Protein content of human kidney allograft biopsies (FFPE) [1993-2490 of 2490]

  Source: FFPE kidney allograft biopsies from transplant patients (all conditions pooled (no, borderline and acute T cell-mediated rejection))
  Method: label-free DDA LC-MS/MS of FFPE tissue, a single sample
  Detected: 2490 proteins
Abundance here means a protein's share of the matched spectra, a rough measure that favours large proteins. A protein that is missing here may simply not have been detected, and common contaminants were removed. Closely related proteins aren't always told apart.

  ARFIP1 [P53367] [38 ppm]
  PTPN11 [Q06124] [38 ppm]
  AIMP2 [Q13155] [38 ppm]
  NDUFB5 [O43674] [38 ppm]
  GON7 [Q9BXV9] [38 ppm]
  PCBD2 [Q9H0N5] [38 ppm]
  NMNAT1 [Q9HAN9] [38 ppm]
  MRPS6 [P82932] [38 ppm]
  SF1 [Q15637] [35 ppm]
  H6PD [O95479] [35 ppm]
  ENO2 [P09104] [35 ppm]
  ACTR1B [P42025] [35 ppm]
  COA6 [Q5JTJ3] [35 ppm]
  SMS [P52788] [35 ppm]
  BASP1 [P80723] [35 ppm]
  TJP1 [Q07157] [35 ppm]
  MRPL50 [Q8N5N7] [35 ppm]
  TNXB [P22105] [35 ppm]
  MRPS25 [P82663] [35 ppm]
  PEA15 [Q15121] [35 ppm]
  LUC7L2 [Q9Y383] [35 ppm]
  COPG1 [Q9Y678] [35 ppm]
  PXMP2 [Q9NR77] [35 ppm]
  RDH14 [Q9HBH5] [35 ppm]
  COMMD5 [Q9GZQ3] [35 ppm]
  ADRM1 [Q16186] [35 ppm]
  RCN3 [Q96D15] [35 ppm]
  CFI [P05156] [35 ppm]
  LAMTOR5 [O43504] [35 ppm]
  FNTA [P49354] [35 ppm]
  SAE1 [Q9UBE0] [35 ppm]
  LSM7 [Q9UK45] [35 ppm]
  GRN [P28799] [35 ppm]
  TSPO [P30536] [35 ppm]
  UBL4A [P11441] [35 ppm]
  TACSTD2 [P09758] [35 ppm]
  MUC13 [Q9H3R2] [35 ppm]
  RAP2C [Q9Y3L5] [35 ppm]
  FAM3C [Q92520] [35 ppm]
  OVCA2 [Q8WZ82] [35 ppm]
  CKMT1A [P12532] [35 ppm]
  FAM98B [Q52LJ0] [35 ppm]
  SCFD1 [Q8WVM8] [35 ppm]
  SF3A1 [Q15459] [33 ppm]
  RAB27A [P51159] [33 ppm]
  RHOB [P62745] [33 ppm]
  NUBP2 [Q9Y5Y2] [33 ppm]
  LSM4 [Q9Y4Z0] [33 ppm]
  TRAPPC4 [Q9Y296] [33 ppm]
  MTCH1 [Q9NZJ7] [33 ppm]
  ERGIC1 [Q969X5] [33 ppm]
  RDH13 [Q8NBN7] [33 ppm]
  FCGRT [P55899] [33 ppm]
  HK3 [P52790] [33 ppm]
  IL16 [Q14005] [33 ppm]
  CDH13 [P55290] [33 ppm]
  BCAP31 [P51572] [33 ppm]
  GNB4 [Q9HAV0] [33 ppm]
  ADGRE5 [P48960] [33 ppm]
  SPP1 [P10451] [33 ppm]
  HDDC3 [Q8N4P3] [33 ppm]
  MRPS18B [Q9Y676] [33 ppm]
  THBS4 [P35443] [33 ppm]
  TMEM205 [Q6UW68] [33 ppm]
  HLA-C [P10321] [33 ppm]
  GALK2 [Q01415] [33 ppm]
  MRPL20 [Q9BYC9] [33 ppm]
  STUB1 [Q9UNE7] [33 ppm]
  SCAMP2 [O15127] [33 ppm]
  NDUFB8 [O95169] [33 ppm]
  IGHV3-9 [P01782] [33 ppm]
  HLA-DQA1 [P01909] [33 ppm]
  BLOC1S1 [P78537] [33 ppm]
  RRAGC [Q9HB90] [33 ppm]
  TTC9C [Q8N5M4] [33 ppm]
  GIMAP1 [Q8WWP7] [33 ppm]
  SRRT [Q9BXP5] [33 ppm]
  GLA [P06280] [31 ppm]
  KBTBD11 [O94819] [31 ppm]
  TMA7 [Q9Y2S6] [31 ppm]
  KRAS [P01116] [31 ppm]
  ENOPH1 [Q9UHY7] [31 ppm]
  RPS4Y1 [P22090] [31 ppm]
  SEPHS2 [Q99611] [31 ppm]
  RAB22A [Q9UL26] [31 ppm]
  TXNRD2 [Q9NNW7] [31 ppm]
  C4BPA [P04003] [31 ppm]
  CAST [P20810] [31 ppm]
  RPA1 [P27694] [31 ppm]
  ZNF207 [O43670] [31 ppm]
  CDIPT [O14735] [31 ppm]
  EIF1 [P41567] [31 ppm]
  PRKRA [O75569] [31 ppm]
  SEPHS1 [P49903] [31 ppm]
  NDUFB11 [Q9NX14] [31 ppm]
  SERPINA4 [P29622] [31 ppm]
  CHMP1A [Q9HD42] [31 ppm]
  STX4 [Q12846] [31 ppm]
  ADK [P55263] [31 ppm]
  PDK3 [Q15120] [31 ppm]
  MRRF [Q96E11] [31 ppm]
  UCHL3 [P15374] [31 ppm]
  TMEM119 [Q4V9L6] [31 ppm]
  EPRS1 [P07814] [31 ppm]
  PCYT1A [P49585] [31 ppm]
  FCER1G [P30273] [31 ppm]
  TTLL12 [Q14166] [31 ppm]
  PSMD7 [P51665] [31 ppm]
  BZW1 [Q7L1Q6] [28 ppm]
  TRAPPC1 [Q9Y5R8] [28 ppm]
  MAN2B2 [Q9Y2E5] [28 ppm]
  MRPL18 [Q9H0U6] [28 ppm]
  FAM107B [Q9H098] [28 ppm]
  CPSF7 [Q8N684] [28 ppm]
  GHDC [Q8N2G8] [28 ppm]
  NHLRC3 [Q5JS37] [28 ppm]
  BID [P55957] [28 ppm]
  FUBP3 [Q96I24] [28 ppm]
  SLC37A4 [O43826] [28 ppm]
  RP2 [O75695] [28 ppm]
  NDUFA3 [O95167] [28 ppm]
  GALT [P07902] [28 ppm]
  NUDT19 [A8MXV4] [28 ppm]
  YKT6 [O15498] [28 ppm]
  UBAP2L [Q14157] [28 ppm]
  SNX30 [Q5VWJ9] [28 ppm]
  MRPS5 [P82675] [28 ppm]
  FOLR2 [P14207] [28 ppm]
  HMOX2 [P30519] [28 ppm]
  QNG1 [Q5T6V5] [28 ppm]
  RBKS [Q9H477] [28 ppm]
  PITRM1 [Q5JRX3] [28 ppm]
  DFFA [O00273] [28 ppm]
  UFL1 [O94874] [28 ppm]
  DDI2 [Q5TDH0] [28 ppm]
  MB [P02144] [28 ppm]
  UBQLN1 [Q9UMX0] [28 ppm]
  CADM4 [Q8NFZ8] [26 ppm]
  RTN3 [O95197] [26 ppm]
  DENR [O43583] [26 ppm]
  MNDA [P41218] [26 ppm]
  SPTB [P11277] [26 ppm]
  PRPF19 [Q9UMS4] [26 ppm]
  THYN1 [Q9P016] [26 ppm]
  MRPL37 [Q9BZE1] [26 ppm]
  PBDC1 [Q9BVG4] [26 ppm]
  MYH11 [P35749] [26 ppm]
  ADAM10 [O14672] [26 ppm]
  SCO1 [O75880] [26 ppm]
  PAPSS2 [O95340] [26 ppm]
  ASPA [P45381] [26 ppm]
  GADD45GIP1 [Q8TAE8] [26 ppm]
  KIF5A [Q12840] [26 ppm]
  CD9 [P21926] [26 ppm]
  TUBG1 [P23258] [26 ppm]
  EIF2AK2 [P19525] [26 ppm]
  SMPD1 [P17405] [26 ppm]
  GMFG [O60234] [26 ppm]
  HLA-DMA [P28067] [26 ppm]
  PHYKPL [Q8IUZ5] [26 ppm]
  MTFP1 [Q9UDX5] [26 ppm]
  RPS6KA3 [P51812] [26 ppm]
  TBC1D13 [Q9NVG8] [26 ppm]
  RBM12 [Q9NTZ6] [26 ppm]
  BOLA2 [Q9H3K6] [26 ppm]
  DPY30 [Q9C005] [26 ppm]
  SNF8 [Q96H20] [26 ppm]
  ABI1 [Q8IZP0] [26 ppm]
  NLN [Q9BYT8] [26 ppm]
  COMMD2 [Q86X83] [26 ppm]
  DHRS11 [Q6UWP2] [26 ppm]
  EIPR1 [Q53HC9] [26 ppm]
  SAFB [Q15424] [26 ppm]
  GDPD3 [Q7L5L3] [26 ppm]
  SLC22A6 [Q4U2R8] [26 ppm]
  PHF5A [Q7RTV0] [24 ppm]
  MRPL58 [Q14197] [24 ppm]
  CDC37 [Q16543] [24 ppm]
  SLC36A2 [Q495M3] [24 ppm]
  MAP1S [Q66K74] [24 ppm]
  MRPL55 [Q7Z7F7] [24 ppm]
  MRPL10 [Q7Z7H8] [24 ppm]
  NUBPL [Q8TB37] [24 ppm]
  ABCF1 [Q8NE71] [24 ppm]
  TRAPPC6B [Q86SZ2] [24 ppm]
  AGR2 [O95994] [24 ppm]
  GYG1 [P46976] [24 ppm]
  C7 [P10643] [24 ppm]
  MYOF [Q9NZM1] [24 ppm]
  CSDE1 [O75534] [24 ppm]
  SLC35A4 [L0R6Q1] [24 ppm]
  SMAP2 [Q8WU79] [24 ppm]
  CFHR2 [P36980] [24 ppm]
  PTGIS [Q16647] [24 ppm]
  CELF2 [O95319] [24 ppm]
  CLIC2 [O15247] [24 ppm]
  LDB3 [O75112] [24 ppm]
  ENG [P17813] [24 ppm]
  LGALS9 [O00182] [24 ppm]
  GNAI1 [P63096] [24 ppm]
  SDR39U1 [Q9NRG7] [24 ppm]
  SEPTIN4 [O43236] [24 ppm]
  ADPRS [Q9NX46] [24 ppm]
  REXO2 [Q9Y3B8] [24 ppm]
  AIF1 [P55008] [24 ppm]
  UCHL5 [Q9Y5K5] [24 ppm]
  SFXN5 [Q8TD22] [24 ppm]
  SELENOO [Q9BVL4] [24 ppm]
  UBA3 [Q8TBC4] [24 ppm]
  ENOSF1 [Q7L5Y1] [24 ppm]
  DHODH [Q02127] [24 ppm]
  MYOZ1 [Q9NP98] [21 ppm]
  AGXT [P21549] [21 ppm]
  ANK1 [P16157] [21 ppm]
  CD38 [P28907] [21 ppm]
  ARSL [P51690] [21 ppm]
  CD81 [P60033] [21 ppm]
  PLBD2 [Q8NHP8] [21 ppm]
  DHRS1 [Q96LJ7] [21 ppm]
  GBP5 [Q96PP8] [21 ppm]
  ADGRG1 [Q9Y653] [21 ppm]
  COPS3 [Q9UNS2] [21 ppm]
  VTI1B [Q9UEU0] [21 ppm]
  CYFIP1 [Q7L576] [21 ppm]
  BLMH [Q13867] [21 ppm]
  SLC12A1 [Q13621] [21 ppm]
  MRPS16 [Q9Y3D3] [21 ppm]
  SRM [P19623] [21 ppm]
  DDX19B [Q9UMR2] [21 ppm]
  MYL6B [P14649] [21 ppm]
  LUC7L3 [O95232] [21 ppm]
  IGFBP6 [P24592] [21 ppm]
  DNAJA1 [P31689] [21 ppm]
  GCLC [P48506] [21 ppm]
  FBLN2 [P98095] [21 ppm]
  RPA2 [P15927] [21 ppm]
  SEC11C [Q9BY50] [21 ppm]
  EPB41L1 [Q9H4G0] [21 ppm]
  PCOLCE [Q15113] [21 ppm]
  IFI30 [P13284] [21 ppm]
  PCNA [P12004] [21 ppm]
  MRPL33 [O75394] [21 ppm]
  WASHC3 [Q9Y3C0] [21 ppm]
  RAB3D [O95716] [21 ppm]
  ARRB1 [P49407] [19 ppm]
  SNX9 [Q9Y5X1] [19 ppm]
  VPS28 [Q9UK41] [19 ppm]
  PPME1 [Q9Y570] [19 ppm]
  NCOA5 [Q9HCD5] [19 ppm]
  EPN1 [Q9Y6I3] [19 ppm]
  PLEKHA1 [Q9HB21] [19 ppm]
  PPP1R12A [O14974] [19 ppm]
  MRI1 [Q9BV20] [19 ppm]
  TP53RK [Q96S44] [19 ppm]
  CYGB [Q8WWM9] [19 ppm]
  IAH1 [Q2TAA2] [19 ppm]
  PSIP1 [O75475] [19 ppm]
  RAB12 [Q6IQ22] [19 ppm]
  IPO5 [O00410] [19 ppm]
  HSPB7 [Q9UBY9] [19 ppm]
  STAT3 [P40763] [19 ppm]
  GLYCTK [Q8IVS8] [19 ppm]
  ALPL [P05186] [19 ppm]
  TUBB8 [Q3ZCM7] [19 ppm]
  RRBP1 [Q9P2E9] [19 ppm]
  DBN1 [Q16643] [19 ppm]
  CYP4F2 [P78329] [19 ppm]
  GLUL [P15104] [19 ppm]
  VWF [P04275] [19 ppm]
  SLC5A10 [A0PJK1] [19 ppm]
  MAPK14 [Q16539] [19 ppm]
  PRKAR2B [P31323] [19 ppm]
  HSPH1 [Q92598] [19 ppm]
  IGHV5-51 [A0A0C4DH38] [19 ppm]
  PRPSAP2 [O60256] [19 ppm]
  CRP [P02741] [19 ppm]
  SAA2 [P0DJI9] [19 ppm]
  REG1A [P05451] [19 ppm]
  ITIH3 [Q06033] [19 ppm]
  MMP7 [P09237] [19 ppm]
  MAP2K2 [P36507] [19 ppm]
  WAS [P42768] [19 ppm]
  IGBP1 [P78318] [17 ppm]
  ISG15 [P05161] [17 ppm]
  ACYP2 [P14621] [17 ppm]
  ATP2A2 [P16615] [17 ppm]
  CSNK2A2 [P19784] [17 ppm]
  MRC1 [P22897] [17 ppm]
  NASP [P49321] [17 ppm]
  SEC24C [P53992] [17 ppm]
  S100A10 [P60903] [17 ppm]
  UBE2M [P61081] [17 ppm]
  DDX39A [O00148] [17 ppm]
  U2AF1 [Q01081] [17 ppm]
  GNAI3 [P08754] [17 ppm]
  PAFAH1B3 [Q15102] [17 ppm]
  CCL14 [Q16627] [17 ppm]
  APOC1 [P02654] [17 ppm]
  VAMP5 [O95183] [17 ppm]
  TMEM63A [O94886] [17 ppm]
  PODXL [O00592] [17 ppm]
  TTC36 [A6NLP5] [17 ppm]
  CLIC6 [Q96NY7] [17 ppm]
  NAAA [Q02083] [17 ppm]
  DHRS7B [Q6IAN0] [17 ppm]
  NUDT8 [Q8WV74] [17 ppm]
  DAG1 [Q14118] [17 ppm]
  SRP68 [Q9UHB9] [17 ppm]
  SART3 [Q15020] [17 ppm]
  RECQL [P46063] [17 ppm]
  ACSL4 [O60488] [17 ppm]
  FAF2 [Q96CS3] [17 ppm]
  CTBP2 [P56545] [17 ppm]
  SLC44A2 [Q8IWA5] [17 ppm]
  MYH4 [Q9Y623] [17 ppm]
  MYO7B [Q6PIF6] [17 ppm]
  AP2M1 [Q96CW1] [17 ppm]
  TCEAL3 [Q969E4] [17 ppm]
  OSGEP [Q9NPF4] [17 ppm]
  SLC5A1 [P13866] [17 ppm]
  HSPA4L [O95757] [17 ppm]
  RMDN1 [Q96DB5] [17 ppm]
  MTA3 [Q9BTC8] [17 ppm]
  GORASP2 [Q9H8Y8] [17 ppm]
  MRPL47 [Q9HD33] [17 ppm]
  LYRM4 [Q9HD34] [17 ppm]
  PLSCR4 [Q9NRQ2] [17 ppm]
  LIMA1 [Q9UHB6] [17 ppm]
  C19orf53 [Q9UNZ5] [17 ppm]
  TIMM9 [Q9Y5J7] [17 ppm]
  AASS [Q9UDR5] [17 ppm]
  SEPTIN1 [Q8WYJ6] [14 ppm]
  SH3GL1 [Q99961] [14 ppm]
  PAIP1 [Q9H074] [14 ppm]
  PNN [Q9H307] [14 ppm]
  SUGCT [Q9HAC7] [14 ppm]
  BAIAP2 [Q9UQB8] [14 ppm]
  PDLIM3 [Q53GG5] [14 ppm]
  SFRP1 [Q8N474] [14 ppm]
  C8B [P07358] [14 ppm]
  EHD3 [Q9NZN3] [14 ppm]
  IGHG4 [P01861] [14 ppm]
  NCALD [P61601] [14 ppm]
  PPP4C [P60510] [14 ppm]
  SP100 [P23497] [14 ppm]
  TIMM44 [O43615] [14 ppm]
  ASMTL [O95671] [14 ppm]
  FCGR3A [P08637] [14 ppm]
  RRM2B [Q7LG56] [14 ppm]
  TNNI1 [P19237] [14 ppm]
  IGHV1-2 [P23083] [14 ppm]
  VAMP7 [P51809] [14 ppm]
  MRPS15 [P82914] [14 ppm]
  SF3A2 [Q15428] [14 ppm]
  GLYR1 [Q49A26] [14 ppm]
  KYAT3 [Q6YP21] [14 ppm]
  PDPR [Q8NCN5] [14 ppm]
  NECAP2 [Q9NVZ3] [14 ppm]
  TNNI2 [P48788] [14 ppm]
  RTN2 [O75298] [14 ppm]
  FARP1 [Q9Y4F1] [14 ppm]
  GPC6 [Q9Y625] [14 ppm]
  BACC1 [Q8IXM2] [14 ppm]
  MRPL21 [Q7Z2W9] [14 ppm]
  ERMP1 [Q7Z2K6] [14 ppm]
  IGFBP7 [Q16270] [14 ppm]
  PITPNB [P48739] [14 ppm]
  FUCA2 [Q9BTY2] [14 ppm]
  IGFBP2 [P18065] [14 ppm]
  PGAM2 [P15259] [14 ppm]
  SDF4 [Q9BRK5] [14 ppm]
  TNNC1 [P63316] [12 ppm]
  ASPH [Q12797] [12 ppm]
  MRPL28 [Q13084] [12 ppm]
  DYNLT1 [P63172] [12 ppm]
  PREP [P48147] [12 ppm]
  LGALS7 [P47929] [12 ppm]
  CES1 [P23141] [12 ppm]
  FDPS [P14324] [12 ppm]
  CEACAM1 [P13688] [12 ppm]
  SLC2A1 [P11166] [12 ppm]
  GPRC5C [Q9NQ84] [12 ppm]
  C1R [P00736] [12 ppm]
  TCIRG1 [Q13488] [12 ppm]
  STK24 [Q9Y6E0] [12 ppm]
  SLC22A13 [Q9Y226] [12 ppm]
  HSPB8 [Q9UJY1] [12 ppm]
  SLC7A8 [Q9UHI5] [12 ppm]
  SIRT5 [Q9NXA8] [12 ppm]
  EML4 [Q9HC35] [12 ppm]
  UBE2Z [Q9H832] [12 ppm]
  C11orf68 [Q9H3H3] [12 ppm]
  EMILIN2 [Q9BXX0] [12 ppm]
  COQ7 [Q99807] [12 ppm]
  VMA22 [Q96NT0] [12 ppm]
  CERS2 [Q96G23] [12 ppm]
  PTCD3 [Q96EY7] [12 ppm]
  ANKHD1 [Q8IWZ3] [12 ppm]
  TRMT10C [Q7L0Y3] [12 ppm]
  EMC2 [Q15006] [12 ppm]
  ART3 [Q13508] [12 ppm]
  CYBB [P04839] [12 ppm]
  NPLOC4 [Q8TAT6] [12 ppm]
  TPPP [O94811] [12 ppm]
  MYH8 [P13535] [12 ppm]
  APOBEC2 [Q9Y235] [12 ppm]
  LRRC59 [Q96AG4] [12 ppm]
  TMEM192 [Q8IY95] [12 ppm]
  CLEC18B [Q6UXF7] [12 ppm]
  EIF3J [O75822] [12 ppm]
  COPS2 [P61201] [12 ppm]
  OPA1 [O60313] [12 ppm]
  HAX1 [O00165] [12 ppm]
  DNAJB6 [O75190] [12 ppm]
  RGS10 [O43665] [12 ppm]
  PLXNB2 [O15031] [12 ppm]
  CFL2 [Q9Y281] [12 ppm]
  VWA5A [O00534] [12 ppm]
  XPO1 [O14980] [12 ppm]
  EIF3H [O15372] [12 ppm]
  WIPF1 [O43516] [12 ppm]
  CORO7 [P57737] [12 ppm]
  TPD52L1 [Q16890] [9.4 ppm]
  LAIR1 [Q6GTX8] [9.4 ppm]
  AFMID [Q63HM1] [9.4 ppm]
  UAP1L1 [Q3KQV9] [9.4 ppm]
  TAP1 [Q03518] [9.4 ppm]
  IFI16 [Q16666] [9.4 ppm]
  PTPRS [Q13332] [9.4 ppm]
  VAC14 [Q08AM6] [9.4 ppm]
  MZT2B [Q6NZ67] [9.4 ppm]
  DENND10P1 [Q6NSW5] [9.4 ppm]
  STAB1 [Q9NY15] [9.4 ppm]
  MOXD1 [Q6UVY6] [9.4 ppm]
  PARS2 [Q7L3T8] [9.4 ppm]
  SUPV3L1 [Q8IYB8] [9.4 ppm]
  S100A16 [Q96FQ6] [9.4 ppm]
  ALKBH7 [Q9BT30] [9.4 ppm]
  PITHD1 [Q9GZP4] [9.4 ppm]
  TMX4 [Q9H1E5] [9.4 ppm]
  RETN [Q9HD89] [9.4 ppm]
  PLCD1 [P51178] [9.4 ppm]
  GMPR2 [Q9P2T1] [9.4 ppm]
  PRG3 [Q9Y2Y8] [9.4 ppm]
  PLTP [P55058] [9.4 ppm]
  CDH2 [P19022] [9.4 ppm]
  CRHBP [P24387] [9.4 ppm]
  SERPINB8 [P50452] [9.4 ppm]
  MYO1F [O00160] [9.4 ppm]
  ATP2A1 [O14983] [9.4 ppm]
  SF3B1 [O75533] [9.4 ppm]
  CEACAM6 [P40199] [9.4 ppm]
  OSBP [P22059] [9.4 ppm]
  CACNA2D1 [P54289] [9.4 ppm]
  MYBPC1 [Q00872] [9.4 ppm]
  ITLN1 [Q8WWA0] [9.4 ppm]
  CSRP3 [P50461] [9.4 ppm]
  TWF1 [Q12792] [9.4 ppm]
  VWA8 [A3KMH1] [9.4 ppm]
  MYO1G [B0I1T2] [9.4 ppm]
  SDHD [O14521] [9.4 ppm]
  MRPS12 [O15235] [9.4 ppm]
  APOC2 [P02655] [9.4 ppm]
  TOP1 [P11387] [9.4 ppm]
  POLR2C [P19387] [9.4 ppm]
  FKBP11 [Q9NYL4] [7.1 ppm]
  TTN [Q8WZ42] [7.1 ppm]
  NUDT6 [P53370] [7.1 ppm]
  WASHC5 [Q12768] [7.1 ppm]
  COL4A6 [Q14031] [7.1 ppm]
  TMT1B [Q6UX53] [7.1 ppm]
  LMTK2 [Q8IWU2] [7.1 ppm]
  CNPY4 [Q8N129] [7.1 ppm]
  POFUT1 [Q9H488] [7.1 ppm]
  HSD17B14 [Q9BPX1] [7.1 ppm]
  CHLSN [Q9BRJ6] [7.1 ppm]
  CHCHD6 [Q9BRQ6] [7.1 ppm]
  SEMA3G [Q9NS98] [7.1 ppm]
  MAP1B [P46821] [7.1 ppm]
  CARS2 [Q9HA77] [7.1 ppm]
  PIP4K2A [P48426] [7.1 ppm]
  HSD17B11 [Q8NBQ5] [7.1 ppm]
  MCAM [P43121] [7.1 ppm]
  CASP3 [P42574] [7.1 ppm]
  SAA4 [P35542] [7.1 ppm]
  POLR1A [O95602] [7.1 ppm]
  SNRNP200 [O75643] [7.1 ppm]
  NME6 [O75414] [7.1 ppm]
  AKAP8 [O43823] [7.1 ppm]
  MYBPC2 [Q14324] [7.1 ppm]
  RAD23A [P54725] [7.1 ppm]
  GSTT2 [P0CG29] [7.1 ppm]
  GBP2 [P32456] [7.1 ppm]
  MYH6 [P13533] [7.1 ppm]
  SCRN1 [Q12765] [7.1 ppm]
  TREH [O43280] [7.1 ppm]
  SPTA1 [P02549] [7.1 ppm]
  TBC1D24 [Q9ULP9] [7.1 ppm]